Title: Proteome of untreated fibro-adipogenic progenitors from mouse skeletal muscle (rows 1–315 of 4422)

Fibro-adipogenic progenitors are mesenchymal stromal cells in skeletal muscle. They support muscle stem cells during regeneration, and with age they become a source of secreted niche factors such as Smoc2. These cells were isolated from mouse muscle and kept without monensin, an ionophore that blocks Golgi transport and so traps proteins destined for secretion. They serve as the baseline for the monensin-treated cells.

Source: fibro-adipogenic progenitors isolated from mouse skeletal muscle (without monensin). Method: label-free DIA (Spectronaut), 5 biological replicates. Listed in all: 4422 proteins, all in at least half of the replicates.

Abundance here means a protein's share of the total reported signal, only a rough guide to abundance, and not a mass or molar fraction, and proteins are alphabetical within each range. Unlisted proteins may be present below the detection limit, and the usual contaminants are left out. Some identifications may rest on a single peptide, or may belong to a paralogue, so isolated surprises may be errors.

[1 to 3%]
- Vim (Vimentin)

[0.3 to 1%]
- Actg1 (Actin, cytoplasmic 2)
- Aldoa (Fructose-bisphosphate aldolase A)
- Anxa1 (Annexin A1)
- Anxa2 (Annexin A2)
- Anxa5 (Annexin A5)
- Atp5f1a (ATP synthase F(1) complex subunit alpha, mitochondrial)
- Atp5f1b (ATP synthase F(1) complex catalytic subunit beta, mitochondrial)
- Calr (Calreticulin)
- Cfl1 (Cofilin-1)
- Cse1l (Exportin-2)
- Eno1 (Alpha-enolase)
- Gapdh (Glyceraldehyde-3-phosphate dehydrogenase)
- H4c1 (Histone H4)
- Hsp90ab1 (Heat shock protein HSP 90-beta)
- Hsp90b1 (Endoplasmin)
- Hspa5 (Endoplasmic reticulum chaperone BiP)
- Hspa8 (Heat shock cognate 71 kDa protein)
- Ldha (L-lactate dehydrogenase A chain)
- Lgals1 (Galectin-1)
- P4hb (Protein disulfide-isomerase)
- Pdia3 (Protein disulfide-isomerase A3)
- Pkm (Pyruvate kinase PKM)
- Ppia (Peptidyl-prolyl cis-trans isomerase A)
- Prdx1 (Peroxiredoxin-1)
- Rpl27a (Large ribosomal subunit protein uL15)
- S100a11 (Protein S100-A11)
- S100a4 (Protein S100-A4)
- S100a6 (Protein S100-A6)
- Serpinh1 (Serpin H1)

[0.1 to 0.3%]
- Aldh1a7 (Aldehyde dehydrogenase, cytosolic 1)
- Anxa3 (Annexin A3)
- Anxa6 (Annexin A6)
- Arhgdia (Rho GDP-dissociation inhibitor 1)
- Ass1 (Argininosuccinate synthase)
- Atp5me (ATP synthase F(0) complex subunit e, mitochondrial)
- Calm1 (Calmodulin)
- Calu (Calumenin)
- Canx (Calnexin)
- Capg (Macrophage-capping protein)
- Ccn2 (CCN family member 2)
- Ckap4 (Cytoskeleton-associated protein 4)
- Clic1 (Chloride intracellular channel protein 1)
- Cndp2 (Cytosolic non-specific dipeptidase)
- Col1a1 (Collagen alpha-1(I) chain)
- Col1a2 (Collagen alpha-2(I) chain)
- Col3a1 (Collagen alpha-1(III) chain)
- Cox5b (Cytochrome c oxidase subunit 5B, mitochondrial)
- Cs (Citrate synthase, mitochondrial)
- Dbi (Acyl-CoA-binding protein)
- Dpysl2 (Dihydropyrimidinase-related protein 2)
- Dstn (Destrin)
- Eef1a1 (Elongation factor 1-alpha 1)
- Eef1b (Elongation factor 1-beta)
- Eef1d (Elongation factor 1-delta)
- Eef1g (Elongation factor 1-gamma)
- Eef2 (Elongation factor 2)
- Eif4h (Eukaryotic translation initiation factor 4H)
- Fabp4 (Fatty acid-binding protein, adipocyte)
- Flna (Filamin-A)
- Flnb (Filamin-B)
- Fn1 (Fibronectin)
- Gdi2 (Rab GDP dissociation inhibitor beta)
- Gpi (Glucose-6-phosphate isomerase)
- Gsn (Gelsolin)
- Gsto1 (Glutathione S-transferase omega-1)
- H1-5 (Histone H1.5)
- Hint1 (Adenosine 5'-monophosphoramidase HINT1)
- Hnrnpa2b1 (Heterogeneous nuclear ribonucleoproteins A2/B1)
- Hnrnpa3 (Heterogeneous nuclear ribonucleoprotein A3)
- Hnrnpc (Heterogeneous nuclear ribonucleoproteins C1/C2)
- Hnrnpu (Heterogeneous nuclear ribonucleoprotein U)
- Hspa9 (Stress-70 protein, mitochondrial)
- Hspd1 (60 kDa heat shock protein, mitochondrial)
- Hspe1 (10 kDa heat shock protein, mitochondrial)
- Idh1 (Isocitrate dehydrogenase [NADP] cytoplasmic)
- Lamp1 (Lysosome-associated membrane glycoprotein 1)
- Lamp2 (Lysosome-associated membrane glycoprotein 2)
- Lasp1 (LIM and SH3 domain protein 1)
- Lmna (Prelamin-A/C)
- Lrp1 (Prolow-density lipoprotein receptor-related protein 1)
- Marcks (Myristoylated alanine-rich C-kinase substrate)
- Mdh1 (Malate dehydrogenase, cytoplasmic)
- Mdh2 (Malate dehydrogenase, mitochondrial)
- Mif (Macrophage migration inhibitory factor)
- Mmp14 (Matrix metalloproteinase-14)
- Msn (Moesin)
- Myh9 (Myosin-9)
- Myl12b (Myosin regulatory light chain 12B)
- Myl6 (Myosin light polypeptide 6)
- Ncl (Nucleolin)
- Nme2 (Nucleoside diphosphate kinase B)
- Nup85 (Nuclear pore complex protein Nup85)
- Pabpc1 (Polyadenylate-binding protein 1)
- Pdia4 (Protein disulfide-isomerase A4)
- Pdia6 (Protein disulfide-isomerase A6)
- Pebp1 (Phosphatidylethanolamine-binding protein 1)
- Pfn1 (Profilin-1)
- Pgam1 (Phosphoglycerate mutase 1)
- Pgk1 (Phosphoglycerate kinase 1)
- Phgdh (D-3-phosphoglycerate dehydrogenase)
- Ppib (Peptidyl-prolyl cis-trans isomerase B)
- Prdx5 (Peroxiredoxin-5, mitochondrial)
- Prdx6 (Peroxiredoxin-6)
- Prkcsh (Glucosidase 2 subunit beta)
- Psap (Prosaposin)
- Rab1b (Ras-related protein Rab-1B)
- Rab7a (Ras-related protein Rab-7a)
- Ran (GTP-binding nuclear protein Ran)
- Ranbp1 (Ran-specific GTPase-activating protein)
- Rcn1 (Reticulocalbin-1)
- Rpl10a (Large ribosomal subunit protein uL1)
- Rpl12 (Large ribosomal subunit protein uL11)
- Rpl13a (Large ribosomal subunit protein uL13)
- Rpl14 (Large ribosomal subunit protein eL14)
- Rpl17 (Large ribosomal subunit protein uL22)
- Rpl18 (Large ribosomal subunit protein eL18)
- Rpl22 (Large ribosomal subunit protein eL22)
- Rpl23 (Large ribosomal subunit protein uL14)
- Rpl26 (Large ribosomal subunit protein uL24)
- Rpl27 (Large ribosomal subunit protein eL27)
- Rpl28 (Large ribosomal subunit protein eL28)
- Rpl3 (Large ribosomal subunit protein uL3)
- Rpl31 (Large ribosomal subunit protein eL31)
- Rpl35 (Large ribosomal subunit protein uL29)
- Rpl38 (Large ribosomal subunit protein eL38)
- Rpl4 (Large ribosomal subunit protein uL4)
- Rpl6 (Large ribosomal subunit protein eL6)
- Rpl7 (Large ribosomal subunit protein uL30)
- Rpl7a (Large ribosomal subunit protein eL8)
- Rplp0 (Large ribosomal subunit protein uL10)
- Rplp2 (Large ribosomal subunit protein P2)
- Rps12 (Small ribosomal subunit protein eS12)
- Rps14 (Small ribosomal subunit protein uS11)
- Rps16 (Small ribosomal subunit protein uS9)
- Rps18 (Small ribosomal subunit protein uS13)
- Rps2 (Small ribosomal subunit protein uS5)
- Rps21 (Small ribosomal subunit protein eS21)
- Rps25 (Small ribosomal subunit protein eS25)
- Rps3 (Small ribosomal subunit protein uS3)
- Rps4x (Small ribosomal subunit protein eS4)
- Rps6 (Small ribosomal subunit protein eS6)
- Rps7 (Small ribosomal subunit protein eS7)
- Rps8 (Small ribosomal subunit protein eS8)
- Rpsa (Small ribosomal subunit protein uS2)
- Rtn4 (Reticulon-4)
- S100a10 (Protein S100-A10)
- Septin7 (Septin-7)
- Serpinb6 (Serpin B6)
- Sh3bgrl3 (SH3 domain-binding glutamic acid-rich-like protein 3)
- Slc5a3 (Sodium/myo-inositol cotransporter)
- Smc4 (Structural maintenance of chromosomes protein 4)
- Sod1 (Superoxide dismutase [Cu-Zn])
- St13 (Hsc70-interacting protein)
- Tagln2 (Transgelin-2)
- Thbs1 (Thrombospondin-1)
- Thy1 (Thy-1 membrane glycoprotein)
- Tkt (Transketolase)
- Tmem43 (Transmembrane protein 43)
- Tmsb10 (Thymosin beta-10)
- Tpi1 (Triosephosphate isomerase)
- Tpm1 (Tropomyosin alpha-1 chain)
- Tpm3 (Tropomyosin alpha-3 chain)
- Tpm4 (Tropomyosin alpha-4 chain)
- Tpt1 (Translationally-controlled tumor protein)
- Tubb5 (Tubulin beta-5 chain)
- Txn (Thioredoxin)
- Txndc5 (Thioredoxin domain-containing protein 5)
- Ugdh (UDP-glucose 6-dehydrogenase)
- Vat1 (Synaptic vesicle membrane protein VAT-1 homolog)
- Vcl (Vinculin)
- Vdac2 (Non-selective voltage-gated ion channel VDAC2)
- Wdr1 (WD repeat-containing protein 1)
- Ywhab (14-3-3 protein beta/alpha)
- Ywhae (14-3-3 protein epsilon)
- Ywhag (14-3-3 protein gamma)
- Ywhaz (14-3-3 protein zeta/delta)

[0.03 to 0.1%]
- Aars1 (Alanine--tRNA ligase, cytoplasmic)
- Actn1 (Alpha-actinin-1)
- Actn4 (Alpha-actinin-4)
- Actr2 (Actin-related protein 2)
- Actr3 (Actin-related protein 3)
- Ak1 (Adenylate kinase isoenzyme 1)
- Akap12 (A-kinase anchor protein 12)
- Akr1a1 (Aldo-keto reductase family 1 member A1)
- Akr1b1 (Aldo-keto reductase family 1 member B1)
- Arpc4 (Actin-related protein 2/3 complex subunit 4)
- Atox1 (Copper transport protein ATOX1)
- Atp1a1 (Sodium/potassium-transporting ATPase subunit alpha-1)
- Atp5pf (ATP synthase peripheral stalk subunit F6, mitochondrial)
- Atp5po (ATP synthase peripheral stalk subunit OSCP, mitochondrial)
- Basp1 (Brain acid soluble protein 1)
- Bgn (Biglycan)
- C1qbp (Complement component 1 Q subcomponent-binding protein, mitochondrial)
- Cap1 (Adenylyl cyclase-associated protein 1)
- Cavin1 (Caveolae-associated protein 1)
- Cct3 (T-complex protein 1 subunit gamma)
- Cct6a (T-complex protein 1 subunit zeta)
- Cct8 (T-complex protein 1 subunit theta)
- Cd63 (CD63 antigen)
- Ckb (Creatine kinase B-type)
- Cltc (Clathrin heavy chain 1)
- Cmpk1 (UMP-CMP kinase)
- Copa (Coatomer subunit alpha)
- Cotl1 (Coactosin-like protein)
- Cox4i1 (Cytochrome c oxidase subunit 4 isoform 1, mitochondrial)
- Crip2 (Cysteine-rich protein 2)
- Cstb (Cystatin-B)
- Ctsd (Cathepsin D)
- Cyb5r3 (NADH-cytochrome b5 reductase 3)
- Dld (Dihydrolipoyl dehydrogenase, mitochondrial)
- Eif2s1 (Eukaryotic translation initiation factor 2 subunit 1)
- Elob (Elongin-B)
- Eno2 (Gamma-enolase)
- Erp29 (Endoplasmic reticulum resident protein 29)
- Esd (S-formylglutathione hydrolase)
- Etfb (Electron transfer flavoprotein subunit beta)
- Fasn (Fatty acid synthase)
- Fbln2 (Fibulin-2)
- Fkbp10 (Peptidyl-prolyl cis-trans isomerase FKBP10)
- Fkbp1a (Peptidyl-prolyl cis-trans isomerase FKBP1A)
- Flnc (Filamin-C)
- G6pdx (Glucose-6-phosphate 1-dehydrogenase X)
- Gaa (Lysosomal alpha-glucosidase)
- Gpnmb (Transmembrane glycoprotein NMB)
- H1-3 (Histone H1.3)
- H2ac20/Hist2h2aa1 (Histone H2A type 2-C)
- Hba (Hemoglobin subunit alpha)
- Hnrnpa1 (Heterogeneous nuclear ribonucleoprotein A1)
- Hnrnpab (Heterogeneous nuclear ribonucleoprotein A/B)
- Hnrnpd (Heterogeneous nuclear ribonucleoprotein D0)
- Hnrnpk (Heterogeneous nuclear ribonucleoprotein K)
- Hnrnpm (Heterogeneous nuclear ribonucleoprotein M)
- Hsp90aa1 (Heat shock protein HSP 90-alpha)
- Ifitm3 (Interferon-induced transmembrane protein 3)
- Igfbp7 (Insulin-like growth factor-binding protein 7)
- Itgb1 (Integrin beta-1)
- Itm2b (Integral membrane protein 2B)
- Kif13a (Kinesin-like protein KIF13A)
- Lgals3 (Galectin-3)
- Lman1 (Protein ERGIC-53)
- Lox (Protein-lysine 6-oxidase)
- Map4 (Microtubule-associated protein 4)
- Mapk3 (Mitogen-activated protein kinase 3)
- Mapre1 (Microtubule-associated protein RP/EB family member 1)
- Mt1 (Metallothionein-1)
- Mtpn (Myotrophin)
- Myl6b (Myosin light chain 6B)
- Naca (Nascent polypeptide-associated complex subunit alpha, muscle-specific form)
- Nap1l1 (Nucleosome assembly protein 1-like 1)
- Oat (Ornithine aminotransferase, mitochondrial)
- P4ha1 (Prolyl 4-hydroxylase subunit alpha-1)
- P4ha2 (Prolyl 4-hydroxylase subunit alpha-2)
- Park7 (Parkinson disease protein 7 homolog)
- Pcbp1 (Poly(rC)-binding protein 1)
- Pdcd6ip (Programmed cell death 6-interacting protein)
- Pdlim1 (PDZ and LIM domain protein 1)
- Pgd (6-phosphogluconate dehydrogenase, decarboxylating)
- Plec (Plectin)
- Plekhf1 (Pleckstrin homology domain-containing family F member 1)
- Prdx2 (Peroxiredoxin-2)
- Psma4 (Proteasome subunit alpha type-4)
- Psma7 (Proteasome subunit alpha type-7)
- Psmd8 (26S proteasome non-ATPase regulatory subunit 8)
- Psme1 (Proteasome activator complex subunit 1)
- Ptges3 (Prostaglandin E synthase 3)
- Ptma (Prothymosin alpha)
- Rab1a (Ras-related protein Rab-1A)
- Rack1 (Small ribosomal subunit protein RACK1)
- Rcn3 (Reticulocalbin-3)
- Rpl10 (Large ribosomal subunit protein uL16)
- Rpl11 (Large ribosomal subunit protein uL5)
- Rpl13 (Large ribosomal subunit protein eL13)
- Rpl15 (Large ribosomal subunit protein eL15)
- Rpl19 (Large ribosomal subunit protein eL19)
- Rpl21 (Large ribosomal subunit protein eL21)
- Rpl23a (Large ribosomal subunit protein uL23)
- Rpl24 (Large ribosomal subunit protein eL24)
- Rpl35a (Large ribosomal subunit protein eL33)
- Rpl5 (Large ribosomal subunit protein uL18)
- Rpl8 (Large ribosomal subunit protein uL2)
- Rpl9 (Large ribosomal subunit protein uL6)
- Rplp1 (Large ribosomal subunit protein P1)
- Rpn1 (Dolichyl-diphosphooligosaccharide--protein glycosyltransferase subunit 1)
- Rps10 (Small ribosomal subunit protein eS10)
- Rps11 (Small ribosomal subunit protein uS17)
- Rps13 (Small ribosomal subunit protein uS15)
- Rps15a (Small ribosomal subunit protein uS8)
- Rps17 (Small ribosomal subunit protein eS17)
- Rps19 (Small ribosomal subunit protein eS19)
- Rps20 (Small ribosomal subunit protein uS10)
- Rps28 (Small ribosomal subunit protein eS28)
- Rps3a (Small ribosomal subunit protein eS1)
- Rps5 (Small ribosomal subunit protein uS7)
- Rps9 (Small ribosomal subunit protein uS4)
- Rrbp1 (Ribosome-binding protein 1)
- Slc25a3 (Solute carrier family 25 member 3)
- Slc25a4 (ADP/ATP translocase 1)
- Slc25a5 (ADP/ATP translocase 2)
- Snd1 (Staphylococcal nuclease domain-containing protein 1)
- Snx3 (Sorting nexin-3)
- Sparc (SPARC)
- Sptan1 (Spectrin alpha chain, non-erythrocytic 1)
- Ssr1 (Translocon-associated protein subunit alpha)
- Stip1 (Stress-induced-phosphoprotein 1)
- Tagln (Transgelin)
- Thbs2 (Thrombospondin-2)
- Tln1 (Talin-1)
- Tnc (Tenascin)
- Tubb2a (Tubulin beta-2A chain)
- Uba1 (Ubiquitin-like modifier-activating enzyme 1)
- Ube2n (Ubiquitin-conjugating enzyme E2 N)
- Vcp (Transitional endoplasmic reticulum ATPase)
- Vdac1 (Non-selective voltage-gated ion channel VDAC1)
- Zyx (Zyxin)

Mesenchymal and fibroblast markers rank high, including vimentin, S100-A4, S100-A6, galectin-1 and the membrane matrix metalloproteinase MMP14. The collagen-I chain, its chaperone Serpin H1 and ER folding enzymes such as protein disulfide-isomerases, calreticulin, BiP and endoplasmin fit a cell type that makes extracellular matrix. Glycolytic enzymes and cytoskeletal proteins are also prominent among the rest of the top.